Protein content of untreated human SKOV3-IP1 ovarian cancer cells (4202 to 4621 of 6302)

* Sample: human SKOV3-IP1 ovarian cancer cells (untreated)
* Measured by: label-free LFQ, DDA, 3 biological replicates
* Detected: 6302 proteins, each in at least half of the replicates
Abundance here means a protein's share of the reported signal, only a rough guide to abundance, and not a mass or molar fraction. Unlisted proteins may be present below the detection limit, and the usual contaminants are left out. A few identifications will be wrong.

rank	symbol	protein_name	share (ppm)	seen_in
4202	UBE2T	Ubiquitin-conjugating enzyme E2 T	9.8	3/3
4203	OXR1	Oxidation resistance protein 1	9.7	3/3
4204	ATPAF1	ATP synthase mitochondrial F1 complex assembly factor 1	9.7	3/3
4205	DIP2A	Disco-interacting protein 2 homolog A	9.7	3/3
4206	FNBP1L	Formin-binding protein 1-like	9.7	3/3
4207	PNO1	RNA-binding protein PNO1	9.7	3/3
4208	NHEJ1	Non-homologous end-joining factor 1	9.7	3/3
4209	ZC3H13	Zinc finger CCCH domain-containing protein 13	9.7	3/3
4210	NCAPD3	Condensin-2 complex subunit D3	9.7	3/3
4211	GPALPP1	GPALPP motifs-containing protein 1	9.7	3/3
4212	CARS2	Probable cysteine--tRNA ligase, mitochondrial	9.7	3/3
4213	MLLT11	Protein AF1q	9.7	3/3
4214	EXOC1	Exocyst complex component 1	9.7	3/3
4215	CFAP36	Cilia- and flagella-associated protein 36	9.6	3/3
4216	TAF9	Transcription initiation factor TFIID subunit 9	9.6	3/3
4217	PHF2	Lysine-specific demethylase PHF2	9.6	3/3
4218	COL6A1	Collagen alpha-1(VI) chain	9.6	3/3
4219	CHCHD4	Mitochondrial intermembrane space import and assembly protein 40	9.6	3/3
4220	CLASRP	CLK4-associating serine/arginine rich protein	9.6	3/3
4221	BAG1	BAG family molecular chaperone regulator 1	9.6	3/3
4222	ZHX2	Zinc fingers and homeoboxes protein 2	9.6	3/3
4223	MAPK9	Mitogen-activated protein kinase 9	9.6	3/3
4224	ZFP36L1	mRNA decay activator protein ZFP36L1	9.6	3/3
4225	MTRR	Methionine synthase reductase	9.6	3/3
4226	TRMT2A	tRNA (uracil-5-)-methyltransferase homolog A	9.6	3/3
4227	ADO	2-aminoethanethiol dioxygenase	9.6	3/3
4228	MYO19	Unconventional myosin-XIX	9.6	3/3
4229	FBXO7	F-box only protein 7	9.6	3/3
4230	RALGAPB	Ral GTPase-activating protein subunit beta	9.5	3/3
4231	SMIM20	Small integral membrane protein 20	9.5	3/3
4232	BCL2L12	Bcl-2-like protein 12	9.5	3/3
4233	SMYD3	Histone-lysine N-methyltransferase SMYD3	9.5	3/3
4234	HEATR5A	HEAT repeat-containing protein 5A	9.5	3/3
4235	ZNF318	Zinc finger protein 318	9.5	3/3
4236	DNAJC1	DnaJ homolog subfamily C member 1	9.5	3/3
4237	BLOC1S5	Biogenesis of lysosome-related organelles complex 1 subunit 5	9.5	3/3
4238	SPARC	SPARC	9.5	3/3
4239	AURKB	Aurora kinase B	9.5	3/3
4240	MT-ND5	NADH-ubiquinone oxidoreductase chain 5	9.5	3/3
4241	GLA	Alpha-galactosidase A	9.5	3/3
4242	MCCC1	Methylcrotonoyl-CoA carboxylase subunit alpha, mitochondrial	9.5	3/3
4243	UBASH3B	Ubiquitin-associated and SH3 domain-containing protein B	9.4	3/3
4244	CDK5RAP1	Mitochondrial tRNA methylthiotransferase CDK5RAP1	9.4	3/3
4245	SLC12A4	Solute carrier family 12 member 4	9.4	3/3
4246	ISOC2	Isochorismatase domain-containing protein 2	9.4	3/3
4247	POM121C	Nuclear envelope pore membrane protein POM 121C	9.4	3/3
4248	MLST8	Target of rapamycin complex subunit LST8	9.4	3/3
4249	ANKRD28	Serine/threonine-protein phosphatase 6 regulatory ankyrin repeat subunit A	9.4	3/3
4250	TMED8	Protein TMED8	9.4	3/3
4251	RBP7	Retinoid-binding protein 7	9.4	3/3
4252	HTRA2	Serine protease HTRA2, mitochondrial	9.4	3/3
4253	TRAPPC13	Trafficking protein particle complex subunit 13	9.3	3/3
4254	CEP97	Centrosomal protein of 97 kDa	9.3	3/3
4255	AKAP9	A-kinase anchor protein 9	9.3	3/3
4256	MRPL54	Large ribosomal subunit protein mL54	9.3	3/3
4257	OTUD6B	Deubiquitinase OTUD6B	9.3	3/3
4258	GPRIN1	G protein-regulated inducer of neurite outgrowth 1	9.3	3/3
4259	CENPI	Centromere protein I	9.3	3/3
4260	SUZ12	Polycomb protein SUZ12	9.3	3/3
4261	YEATS4	YEATS domain-containing protein 4	9.3	3/3
4262	NGEF	Ephexin-1	9.3	3/3
4263	AGO2	Protein argonaute-2	9.3	3/3
4264	PPIP5K2	Inositol hexakisphosphate and diphosphoinositol-pentakisphosphate kinase 2	9.3	3/3
4265	ORC3	Origin recognition complex subunit 3	9.3	3/3
4266	CDC45	Cell division control protein 45 homolog	9.3	3/3
4267	UTP25	U3 small nucleolar RNA-associated protein 25 homolog	9.2	3/3
4268	UBR1	E3 ubiquitin-protein ligase UBR1	9.2	3/3
4269	RGPD5	RANBP2-like and GRIP domain-containing protein 5/6	9.2	3/3
4270	IFI16	Gamma-interferon-inducible protein 16	9.2	3/3
4271	MAP4K3	Mitogen-activated protein kinase kinase kinase kinase 3	9.2	3/3
4272	GNPAT	Dihydroxyacetone phosphate acyltransferase	9.2	3/3
4273	C5orf22	UPF0489 protein C5orf22	9.2	3/3
4274	NME7	Nucleoside diphosphate kinase homolog 7	9.2	3/3
4275	SENP3	Sentrin-specific protease 3	9.2	3/3
4276	TRAPPC4	Trafficking protein particle complex subunit 4	9.1	3/3
4277	GOLGA1	Golgin subfamily A member 1	9.1	3/3
4278	MAN1A2	Mannosyl-oligosaccharide 1,2-alpha-mannosidase IB	9.1	3/3
4279	EPHB2	Ephrin type-B receptor 2	9.1	3/3
4280	PDE6D	Retinal rod rhodopsin-sensitive cGMP 3',5'-cyclic phosphodiesterase subunit delta	9.1	3/3
4281	TMA16	Translation machinery-associated protein 16	9.1	3/3
4282	MOB2	MOB kinase activator 2	9.1	3/3
4283	CDH2	Cadherin-2	9.1	3/3
4284	ATRX	Transcriptional regulator ATRX	9.1	3/3
4285	STX17	Syntaxin-17	9.1	3/3
4286	NAA16	N-alpha-acetyltransferase 16, NatA auxiliary subunit	9.1	3/3
4287	DECR2	Peroxisomal 2,4-dienoyl-CoA reductase [(3E)-enoyl-CoA-producing]	9	3/3
4288	MT2A/MT1X/MT1G	Metallothionein-2	9	3/3
4289	ZC3HC1	Zinc finger C3HC-type protein 1	9	3/3
4290	RPAP1	RNA polymerase II-associated protein 1	9	3/3
4291	TANGO6	Transport and Golgi organization protein 6 homolog	9	3/3
4292	ITM2B	Integral membrane protein 2B	9	3/3
4293	PPP1R13B	Apoptosis-stimulating of p53 protein 1	9	3/3
4294	ZCCHC17	Zinc finger CCHC domain-containing protein 17	8.9	3/3
4295	PKP4	Plakophilin-4	8.9	3/3
4296	SLC29A1	Equilibrative nucleoside transporter 1	8.9	3/3
4297	COA4	Cytochrome c oxidase assembly factor 4 homolog, mitochondrial	8.9	3/3
4298	MPDU1	Mannose-P-dolichol utilization defect 1 protein	8.9	3/3
4299	ZMYM2	Zinc finger MYM-type protein 2	8.9	3/3
4300	BLOC1S1	Biogenesis of lysosome-related organelles complex 1 subunit 1	8.9	3/3
4301	VPS18	Vacuolar protein sorting-associated protein 18 homolog	8.9	3/3
4302	PARP12	Protein mono-ADP-ribosyltransferase PARP12	8.9	3/3
4303	SPTY2D1	Protein SPT2 homolog	8.9	3/3
4304	KANK1	KN motif and ankyrin repeat domain-containing protein 1	8.9	3/3
4305	MRPL23	Large ribosomal subunit protein uL23m	8.9	3/3
4306	RAP2C	Ras-related protein Rap-2c	8.9	2/3
4307	PTPN14	Tyrosine-protein phosphatase non-receptor type 14	8.9	3/3
4308	GM2A	Ganglioside GM2 activator	8.9	3/3
4309	LCMT1	Leucine carboxyl methyltransferase 1	8.9	3/3
4310	CIC	Protein capicua homolog	8.9	3/3
4311	NFYA	Nuclear transcription factor Y subunit alpha	8.9	3/3
4312	RBM6	RNA-binding protein 6	8.9	3/3
4313	FPGS	Folylpolyglutamate synthase, mitochondrial	8.8	3/3
4314	DCAF12L1	DDB1- and CUL4-associated factor 12-like protein 1	8.8	3/3
4315	PAK1IP1	p21-activated protein kinase-interacting protein 1	8.8	3/3
4316	POGLUT2	Protein O-glucosyltransferase 2	8.8	3/3
4317	RWDD1	RWD domain-containing protein 1	8.8	3/3
4318	ERCC4	DNA repair endonuclease XPF	8.8	3/3
4319	MTMR6	Phosphatidylinositol-3,5-bisphosphate 3-phosphatase MTMR6	8.8	3/3
4320	TIMM8B	Mitochondrial import inner membrane translocase subunit Tim8 B	8.8	3/3
4321	PPP1R11	E3 ubiquitin-protein ligase PPP1R11	8.8	3/3
4322	GOLM2	Protein GOLM2	8.8	3/3
4323	NFXL1	NF-X1-type zinc finger protein NFXL1	8.8	3/3
4324	DPY19L1	Protein C-mannosyl-transferase DPY19L1	8.8	3/3
4325	VPS53	Vacuolar protein sorting-associated protein 53 homolog	8.8	3/3
4326	LLGL1	Lethal(2) giant larvae protein homolog 1	8.7	3/3
4327	DNAH5	Dynein axonemal heavy chain 5	8.7	2/3
4328	CFAP44	Cilia- and flagella-associated protein 44	8.7	3/3
4329	KAT7	Histone acetyltransferase KAT7	8.7	3/3
4330	CDS2	Phosphatidate cytidylyltransferase 2	8.7	2/3
4331	ACBD6	Acyl-CoA-binding domain-containing protein 6	8.7	3/3
4332	PCGF6	Polycomb group RING finger protein 6	8.7	3/3
4333	IFIT5	Interferon-induced protein with tetratricopeptide repeats 5	8.7	3/3
4334	CPSF4	Cleavage and polyadenylation specificity factor subunit 4	8.7	3/3
4335	DDX28	Probable ATP-dependent RNA helicase DDX28	8.7	3/3
4336	EML3	Echinoderm microtubule-associated protein-like 3	8.7	3/3
4337	CDK2AP1	Cyclin-dependent kinase 2-associated protein 1	8.7	3/3
4338	DNAJC17	DnaJ homolog subfamily C member 17	8.7	3/3
4339	DUSP11	RNA/RNP complex-1-interacting phosphatase	8.6	3/3
4340	FNTB	Protein farnesyltransferase subunit beta	8.6	3/3
4341	NFATC2IP	NFATC2-interacting protein	8.6	3/3
4342	FAM83D	Protein FAM83D	8.6	3/3
4343	TMEM230	Transmembrane protein 230	8.6	3/3
4344	FXR2	RNA-binding protein FXR2	8.6	3/3
4345	GTF2H2C/GTF2H2	General transcription factor IIH subunit 2-like protein	8.6	3/3
4346	MRPL53	Large ribosomal subunit protein mL53	8.6	3/3
4347	TFB1M	Dimethyladenosine transferase 1, mitochondrial	8.6	3/3
4348	INTS1	Integrator complex subunit 1	8.6	3/3
4349	MOSPD2	Motile sperm domain-containing protein 2	8.6	3/3
4350	NAXD	ATP-dependent (S)-NAD(P)H-hydrate dehydratase	8.6	3/3
4351	DHX33	ATP-dependent RNA helicase DHX33	8.6	3/3
4352	EML2	Echinoderm microtubule-associated protein-like 2	8.6	3/3
4353	FOCAD	Focadhesin	8.6	3/3
4354	PSMG3	Proteasome assembly chaperone 3	8.6	3/3
4355	PARP10	Protein mono-ADP-ribosyltransferase PARP10	8.6	3/3
4356	LRRC8D	Volume-regulated anion channel subunit LRRC8D	8.6	3/3
4357	GFM2	Ribosome-releasing factor 2, mitochondrial	8.6	3/3
4358	PLEKHA5	Pleckstrin homology domain-containing family A member 5	8.5	3/3
4359	SCARB1	Scavenger receptor class B member 1	8.5	3/3
4360	ID1	DNA-binding protein inhibitor ID-1	8.5	3/3
4361	EPS8	Epidermal growth factor receptor kinase substrate 8	8.5	3/3
4362	MT-ND1	NADH-ubiquinone oxidoreductase chain 1	8.5	3/3
4363	NUB1	NEDD8 ultimate buster 1	8.5	3/3
4364	NOVA2	RNA-binding protein Nova-2	8.5	3/3
4365	OBSL1	Obscurin-like protein 1	8.5	3/3
4366	FAM111A	Serine protease FAM111A	8.5	3/3
4367	TOP3B	DNA topoisomerase 3-beta-1	8.5	3/3
4368	POLB	DNA polymerase beta	8.5	3/3
4369	IKBKG	NF-kappa-B essential modulator	8.5	3/3
4370	TXNRD3	Thioredoxin reductase 3	8.5	3/3
4371	TRNAU1AP	tRNA selenocysteine 1-associated protein 1	8.5	3/3
4372	OPHN1	Oligophrenin-1	8.5	3/3
4373	RAB29	Ras-related protein Rab-7L1	8.5	3/3
4374	YIPF4	Protein YIPF4	8.5	2/3
4375	H1-6	Histone H1t	8.4	3/3
4376	RRM2B	Ribonucleoside-diphosphate reductase subunit M2 B	8.4	3/3
4377	SRPK2	SRSF protein kinase 2	8.4	3/3
4378	EZH2	Histone-lysine N-methyltransferase EZH2	8.4	3/3
4379	ZFAND6	AN1-type zinc finger protein 6	8.4	3/3
4380	HPS5	BLOC-2 complex member HPS5	8.4	3/3
4381	MTR	Methionine synthase	8.4	3/3
4382	HAUS5	HAUS augmin-like complex subunit 5	8.4	3/3
4383	RTKN	Rhotekin	8.4	3/3
4384	PTDSS2	Phosphatidylserine synthase 2	8.4	3/3
4385	USP38	Ubiquitin carboxyl-terminal hydrolase 38	8.4	3/3
4386	MED22	Mediator of RNA polymerase II transcription subunit 22	8.4	3/3
4387	C1orf50	Uncharacterized protein C1orf50	8.4	3/3
4388	COMMD6	COMM domain-containing protein 6	8.3	3/3
4389	LDLRAP1	Low density lipoprotein receptor adapter protein 1	8.3	3/3
4390	C1orf122	Uncharacterized protein C1orf122	8.3	3/3
4391	RER1	Protein RER1	8.3	2/3
4392	SQLE	Squalene monooxygenase	8.3	3/3
4393	VMA22	Vacuolar ATPase assembly protein VMA22	8.3	3/3
4394	GOLPH3L	Golgi phosphoprotein 3-like	8.3	3/3
4395	TUFT1	Tuftelin	8.3	3/3
4396	TMEM65	Transmembrane protein 65	8.3	3/3
4397	RSRC1	Serine/Arginine-related protein 53	8.2	3/3
4398	NUDT16	U8 snoRNA-decapping enzyme	8.2	3/3
4399	MTFMT	Methionyl-tRNA formyltransferase, mitochondrial	8.2	3/3
4400	SHOC2	Leucine-rich repeat protein SHOC-2	8.2	3/3
4401	ELF1	ETS-related transcription factor Elf-1	8.2	3/3
4402	NDE1	Nuclear distribution protein nudE homolog 1	8.2	3/3
4403	VPS26C	Vacuolar protein sorting-associated protein 26C	8.2	3/3
4404	RAMAC	RNA guanine-N7 methyltransferase activating subunit	8.2	3/3
4405	PHLDA2	Pleckstrin homology-like domain family A member 2	8.2	3/3
4406	MRPS11	Small ribosomal subunit protein uS11m	8.2	3/3
4407	XXYLT1	Xyloside xylosyltransferase 1	8.2	3/3
4408	GSTT1	Glutathione S-transferase theta-1	8.2	3/3
4409	EXOSC1	Exosome complex component CSL4	8.2	3/3
4410	MTMR9	Myotubularin-related protein 9	8.2	3/3
4411	NCAPG2	Condensin-2 complex subunit G2	8.2	3/3
4412	LIMD1	LIM domain-containing protein 1	8.2	3/3
4413	MCM3AP	Germinal-center associated nuclear protein	8.2	3/3
4414	RASA2	Ras GTPase-activating protein 2	8.2	3/3
4415	STAT2	Signal transducer and activator of transcription 2	8.2	3/3
4416	MAP3K4	Mitogen-activated protein kinase kinase kinase 4	8.2	3/3
4417	GMEB2	Glucocorticoid modulatory element-binding protein 2	8.1	3/3
4418	DGUOK	Deoxyguanosine kinase, mitochondrial	8.1	3/3
4419	DDX11/DDX11L8/DDX12P	ATP-dependent DNA helicase DDX11	8.1	3/3
4420	HMMR	Hyaluronan mediated motility receptor	8.1	3/3
4421	NSMCE2	E3 SUMO-protein ligase NSE2	8.1	3/3
4422	RABL3	Rab-like protein 3	8.1	3/3
4423	GDPGP1	GDP-D-glucose phosphorylase 1	8.1	3/3
4424	SYK	Tyrosine-protein kinase SYK	8.1	3/3
4425	TJAP1	Tight junction-associated protein 1	8.1	3/3
4426	CDCP1	CUB domain-containing protein 1	8.1	3/3
4427	RAB5IF	GEL complex subunit OPTI	8	3/3
4428	COA6	Cytochrome c oxidase assembly factor 6 homolog	8	3/3
4429	AP1G2	AP-1 complex subunit gamma-like 2	8	3/3
4430	RRP36	Ribosomal RNA processing protein 36 homolog	8	3/3
4431	PCSK5	Proprotein convertase subtilisin/kexin type 5	8	3/3
4432	MIER1	Mesoderm induction early response protein 1	8	3/3
4433	DDHD1	Phospholipase DDHD1	8	3/3
4434	DOP1B	Protein DOP1B	8	3/3
4435	SLMAP	Sarcolemmal membrane-associated protein	8	3/3
4436	ALDH6A1	Methylmalonate-semialdehyde/malonate-semialdehyde dehydrogenase [acylating], mitochondrial	8	3/3
4437	UNC13B	Protein unc-13 homolog B	7.9	3/3
4438	DSN1	Kinetochore-associated protein DSN1 homolog	7.9	3/3
4439	KDM5C	Lysine-specific demethylase 5C	7.9	3/3
4440	REEP3	Receptor expression-enhancing protein 3	7.9	3/3
4441	DNAJB6	DnaJ homolog subfamily B member 6	7.9	3/3
4442	PLEKHG3	Pleckstrin homology domain-containing family G member 3	7.9	3/3
4443	KIAA1671	Uncharacterized protein KIAA1671	7.9	3/3
4444	TXN2	Thioredoxin, mitochondrial	7.9	3/3
4445	KNL1	Outer kinetochore KNL1 complex subunit KNL1	7.9	3/3
4446	PDXP	Chronophin	7.9	3/3
4447	TRIAP1	TP53-regulated inhibitor of apoptosis 1	7.9	3/3
4448	KLF5	Krueppel-like factor 5	7.9	3/3
4449	PSPH	Phosphoserine phosphatase	7.9	3/3
4450	CASC3	Protein CASC3	7.8	3/3
4451	PNPLA4	Patatin-like phospholipase domain-containing protein 4	7.8	3/3
4452	ZNF592	Zinc finger protein 592	7.8	3/3
4453	HAUS8	HAUS augmin-like complex subunit 8	7.8	3/3
4454	GPATCH4	G patch domain-containing protein 4	7.8	3/3
4455	EMC4	ER membrane protein complex subunit 4	7.8	3/3
4456	USP36	Ubiquitin carboxyl-terminal hydrolase 36	7.8	3/3
4457	PDZD11	PDZ domain-containing protein 11	7.8	3/3
4458	MRGBP	MRG/MORF4L-binding protein	7.8	3/3
4459	DAP	Death-associated protein 1	7.8	3/3
4460	FOXO3	Forkhead box protein O3	7.8	3/3
4461	SLFN13	Schlafen family member 13	7.8	3/3
4462	TRPC4AP	Short transient receptor potential channel 4-associated protein	7.8	3/3
4463	CYP1B1	Cytochrome P450 1B1	7.8	3/3
4464	NADK2	NAD kinase 2, mitochondrial	7.8	3/3
4465	NMT2	Glycylpeptide N-tetradecanoyltransferase 2	7.8	3/3
4466	SLC27A2	Long-chain fatty acid transport protein 2	7.8	3/3
4467	DDX55	ATP-dependent RNA helicase DDX55	7.7	3/3
4468	TP53I11	Tumor protein p53-inducible protein 11	7.7	3/3
4469	PHF10	PHD finger protein 10	7.7	3/3
4470	MED10	Mediator of RNA polymerase II transcription subunit 10	7.7	3/3
4471	ZFYVE19	Abscission/NoCut checkpoint regulator	7.7	3/3
4472	OSBPL2	Oxysterol-binding protein-related protein 2	7.7	3/3
4473	ADCY9	Adenylate cyclase type 9	7.7	3/3
4474	NEMP1	Nuclear envelope integral membrane protein 1	7.7	3/3
4475	LHPP	Phospholysine phosphohistidine inorganic pyrophosphate phosphatase	7.7	3/3
4476	METTL2B/METTL2A	tRNA N(3)-cytidine methyltransferase METTL2B	7.7	3/3
4477	DAG1	Dystroglycan 1	7.6	3/3
4478	METTL5	rRNA N(6)-adenosine-methyltransferase METTL5	7.6	3/3
4479	EP300	Histone acetyltransferase p300	7.6	3/3
4480	CD58	Lymphocyte function-associated antigen 3	7.6	3/3
4481	PDK1	[Pyruvate dehydrogenase (acetyl-transferring)] kinase isozyme 1, mitochondrial	7.6	3/3
4482	BRCA1	Breast cancer type 1 susceptibility protein	7.6	3/3
4483	PEX13	Peroxisomal membrane protein PEX13	7.6	3/3
4484	NDUFAF3	NADH dehydrogenase [ubiquinone] 1 alpha subcomplex assembly factor 3	7.6	3/3
4485	SASS6	Spindle assembly abnormal protein 6 homolog	7.6	3/3
4486	AMDHD2	N-acetylglucosamine-6-phosphate deacetylase	7.5	3/3
4487	CCNA2	Cyclin-A2	7.5	3/3
4488	DGCR8	Microprocessor complex subunit DGCR8	7.5	3/3
4489	F8A1	40-kDa huntingtin-associated protein	7.5	3/3
4490	NAA40	N-alpha-acetyltransferase 40	7.5	3/3
4491	ZNF706	Zinc finger protein 706	7.5	3/3
4492	ATP6V1D	V-type proton ATPase subunit D	7.5	3/3
4493	TNS3	Tensin-3	7.5	3/3
4494	PMF1	Polyamine-modulated factor 1	7.5	3/3
4495	LMAN2L	VIP36-like protein	7.5	3/3
4496	NOM1	Nucleolar MIF4G domain-containing protein 1	7.5	3/3
4497	OSBPL3	Oxysterol-binding protein-related protein 3	7.5	3/3
4498	NRM	Nurim	7.5	3/3
4499	BLOC1S4	Biogenesis of lysosome-related organelles complex 1 subunit 4	7.4	3/3
4500	SH2D4A	SH2 domain-containing protein 4A	7.4	3/3
4501	TUBGCP6	Gamma-tubulin complex component 6	7.4	3/3
4502	CENPV	Centromere protein V	7.4	3/3
4503	NEPRO	Nucleolus and neural progenitor protein	7.4	3/3
4504	PCIF1	mRNA (2'-O-methyladenosine-N(6)-)-methyltransferase	7.4	3/3
4505	KDSR	3-ketodihydrosphingosine reductase	7.4	3/3
4506	DTNBP1	Dysbindin	7.4	3/3
4507	ALS2	Alsin	7.3	3/3
4508	ALDH1A2	Retinal dehydrogenase 2	7.3	3/3
4509	TMX2	Thioredoxin-related transmembrane protein 2	7.3	3/3
4510	TRAPPC12	Trafficking protein particle complex subunit 12	7.3	3/3
4511	BPTF	Nucleosome-remodeling factor subunit BPTF	7.3	3/3
4512	IRAK1	Interleukin-1 receptor-associated kinase 1	7.3	3/3
4513	MTRES1	Mitochondrial transcription rescue factor 1	7.3	3/3
4514	DSCC1	Sister chromatid cohesion protein DCC1	7.3	3/3
4515	SLC39A14	Metal cation symporter ZIP14	7.3	3/3
4516	GALNS	N-acetylgalactosamine-6-sulfatase	7.2	3/3
4517	ATRN	Attractin	7.2	3/3
4518	UNK	RING finger protein unkempt homolog	7.2	3/3
4519	WDR41	WD repeat-containing protein 41	7.2	3/3
4520	SRXN1	Sulfiredoxin-1	7.2	3/3
4521	SMARCAL1	SWI/SNF-related matrix-associated actin-dependent regulator of chromatin subfamily A-like protein 1	7.2	3/3
4522	HDHD2	Haloacid dehalogenase-like hydrolase domain-containing protein 2	7.2	3/3
4523	TRIM24	Transcription intermediary factor 1-alpha	7.2	3/3
4524	DPYD	Dihydropyrimidine dehydrogenase [NADP(+)]	7.2	3/3
4525	DHODH	Dihydroorotate dehydrogenase (quinone), mitochondrial	7.2	3/3
4526	GPD1L	Glycerol-3-phosphate dehydrogenase 1-like protein	7.2	3/3
4527	MKKS	Alternative protein MKKS	7.2	3/3
4528	SMARCAD1	SWI/SNF-related matrix-associated actin-dependent regulator of chromatin subfamily A containing DEAD/H box 1	7.2	3/3
4529	CD109	CD109 antigen	7.2	3/3
4530	STAG1	Cohesin subunit SA-1	7.2	3/3
4531	KIDINS220	Kinase D-interacting substrate of 220 kDa	7.2	3/3
4532	ARAP1	Arf-GAP with Rho-GAP domain, ANK repeat and PH domain-containing protein 1	7.2	3/3
4533	BUD23	18S rRNA (guanine-N(7))-methyltransferase	7.2	3/3
4534	ZDHHC13	Palmitoyltransferase ZDHHC13	7.2	3/3
4535	MEIOC	Meiosis-specific coiled-coil domain-containing protein MEIOC	7.2	3/3
4536	SFT2D3	Vesicle transport protein SFT2C	7.2	3/3
4537	TSSC4	U5 small nuclear ribonucleoprotein TSSC4	7.2	3/3
4538	USP34	Ubiquitin carboxyl-terminal hydrolase 34	7.2	3/3
4539	CLEC3B	Tetranectin	7.1	3/3
4540	RALBP1	RalA-binding protein 1	7.1	3/3
4541	SCAF4	SR-related and CTD-associated factor 4	7.1	3/3
4542	NEU1	Sialidase-1	7.1	3/3
4543	RAB5A	Ras-related protein Rab-5A	7.1	3/3
4544	STX8	Syntaxin-8	7.1	3/3
4545	FUNDC2	FUN14 domain-containing protein 2	7.1	3/3
4546	SP3	Transcription factor Sp3	7.1	3/3
4547	MBD3	Methyl-CpG-binding domain protein 3	7.1	3/3
4548	CDK4	Cyclin-dependent kinase 4	7	3/3
4549	PI4K2A	Phosphatidylinositol 4-kinase type 2-alpha	7	3/3
4550	KBTBD11	Kelch repeat and BTB domain-containing protein 11	7	3/3
4551	SSNA1	Microtubule nucleation factor SSNA1	7	3/3
4552	APBB1	Amyloid beta precursor protein binding family B member 1	7	3/3
4553	FLVCR1	Choline/ethanolamine transporter FLVCR1	7	3/3
4554	MTMR2	Phosphatidylinositol-3,5-bisphosphate 3-phosphatase MTMR2	7	3/3
4555	NDUFC1	NADH dehydrogenase [ubiquinone] 1 subunit C1, mitochondrial	7	3/3
4556	GAN	Gigaxonin	7	3/3
4557	USP19	Ubiquitin carboxyl-terminal hydrolase 19	7	3/3
4558	SPG21	Maspardin	7	3/3
4559	ASAP1	Arf-GAP with SH3 domain, ANK repeat and PH domain-containing protein 1	7	3/3
4560	SDF2L1	Stromal cell-derived factor 2-like protein 1	7	3/3
4561	MT-ATP8	ATP synthase F(0) complex subunit 8	7	3/3
4562	L3HYPDH	Trans-3-hydroxy-L-proline dehydratase	7	3/3
4563	METTL14	N(6)-adenosine-methyltransferase non-catalytic subunit METTL14	7	3/3
4564	INTS4	Integrator complex subunit 4	7	3/3
4565	AFTPH	Aftiphilin	6.9	3/3
4566	POGLUT3	Protein O-glucosyltransferase 3	6.9	3/3
4567	TRAPPC2L	Trafficking protein particle complex subunit 2-like protein	6.9	3/3
4568	LYRM4	LYR motif-containing protein 4	6.9	3/3
4569	MTMR12	Myotubularin-related protein 12	6.9	3/3
4570	NFYB	Nuclear transcription factor Y subunit beta	6.9	3/3
4571	BST2	Bone marrow stromal antigen 2	6.9	2/3
4572	C19orf25	UPF0449 protein C19orf25	6.9	3/3
4573	NFRKB	Nuclear factor related to kappa-B-binding protein	6.9	3/3
4574	LYSMD2	LysM and putative peptidoglycan-binding domain-containing protein 2	6.9	3/3
4575	MTM1	Myotubularin	6.9	3/3
4576	SBF1	Myotubularin-related protein 5	6.9	3/3
4577	EHHADH	Peroxisomal bifunctional enzyme	6.9	3/3
4578	CA12	Carbonic anhydrase 12	6.9	3/3
4579	APOL1	Apolipoprotein L1	6.9	3/3
4580	TOPBP1	DNA topoisomerase 2-binding protein 1	6.8	3/3
4581	PPP4R3B	Serine/threonine-protein phosphatase 4 regulatory subunit 3B	6.8	3/3
4582	GTF2H3	General transcription factor IIH subunit 3	6.8	3/3
4583	PHF14	PHD finger protein 14	6.8	3/3
4584	ALKBH5	RNA demethylase ALKBH5	6.8	3/3
4585	NAF1	H/ACA ribonucleoprotein complex non-core subunit NAF1	6.8	3/3
4586	CDCA5	Sororin	6.8	3/3
4587	RSPRY1	RING finger and SPRY domain-containing protein 1	6.8	3/3
4588	BUD31	Protein BUD31 homolog	6.8	3/3
4589	CACUL1	CDK2-associated and cullin domain-containing protein 1	6.8	3/3
4590	NAGLU	Alpha-N-acetylglucosaminidase	6.8	3/3
4591	TTI2	TELO2-interacting protein 2	6.8	3/3
4592	SIL1	Nucleotide exchange factor SIL1	6.8	3/3
4593	ATP13A3	Polyamine-transporting ATPase 13A3	6.8	3/3
4594	ASDURF	ASNSD1 upstream open reading frame protein	6.8	3/3
4595	TAF4	Transcription initiation factor TFIID subunit 4	6.8	3/3
4596	SHROOM3	Protein Shroom3	6.8	3/3
4597	TRIM32	E3 ubiquitin-protein ligase TRIM32	6.8	3/3
4598	HAUS4	HAUS augmin-like complex subunit 4	6.8	3/3
4599	POLE2	DNA polymerase epsilon subunit 2	6.8	3/3
4600	DNAJB2	DnaJ homolog subfamily B member 2	6.8	3/3
4601	BUD13	BUD13 homolog	6.8	3/3
4602	SNRNP27	U4/U6.U5 small nuclear ribonucleoprotein 27 kDa protein	6.8	3/3
4603	SORT1	Sortilin	6.7	3/3
4604	NEBL	Nebulette	6.7	3/3
4605	RNF185	E3 ubiquitin-protein ligase RNF185	6.7	3/3
4606	STX3	Syntaxin-3	6.7	3/3
4607	HSD17B8	(3R)-3-hydroxyacyl-CoA dehydrogenase	6.7	3/3
4608	TNIP1	TNFAIP3-interacting protein 1	6.7	3/3
4609	PHRF1	PHD and RING finger domain-containing protein 1	6.7	3/3
4610	PHLDB2	Pleckstrin homology-like domain family B member 2	6.7	3/3
4611	KIRREL1	Kin of IRRE-like protein 1	6.7	3/3
4612	TACC2	Transforming acidic coiled-coil-containing protein 2	6.7	3/3
4613	ITGA2	Integrin alpha-2	6.7	3/3
4614	PARG	Poly(ADP-ribose) glycohydrolase	6.7	3/3
4615	POLR3E	DNA-directed RNA polymerase III subunit RPC5	6.7	3/3
4616	CHTF8	Chromosome transmission fidelity protein 8 homolog	6.7	3/3
4617	BCKDK	Branched-chain alpha-ketoacid dehydrogenase kinase	6.7	3/3
4618	ARFIP2	Arfaptin-2	6.7	3/3
4619	DOCK6	Dedicator of cytokinesis protein 6	6.7	3/3
4620	POLR3D	DNA-directed RNA polymerase III subunit RPC4	6.7	3/3
4621	MTERF3	Transcription termination factor 3, mitochondrial	6.7	3/3